PF3D7_1227500 (Protein SOC2, putative), Plasmodium falciparum

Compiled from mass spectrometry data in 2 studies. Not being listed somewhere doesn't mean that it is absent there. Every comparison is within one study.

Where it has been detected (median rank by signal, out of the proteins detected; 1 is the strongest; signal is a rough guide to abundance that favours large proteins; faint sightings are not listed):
- cultured cells	no. 1800 of 4200 (1 study)
- stage V gametocytes	no. 1500 of 2300 (1 study)
- gametocytes	no. 3100 of 4700 (1 study)

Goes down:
- GID2 knockout vs wild type [Plasmodium falciparum parasites in cultured human red blood cells, whole cell lysate]: 2.3-fold (n=5)
- DPL deletion vs wild type, day 6 [Plasmodium falciparum IGP2 gametocytes in cultured human red blood cells]: 5.3-fold (n=4)
- DPL deletion vs wild type, day 9 [Plasmodium falciparum IGP2 gametocytes in cultured human red blood cells]: 7.3-fold (n=4)
- DPL deletion vs wild type, day 12 [Plasmodium falciparum IGP2 gametocytes in cultured human red blood cells]: 9.5-fold (n=4)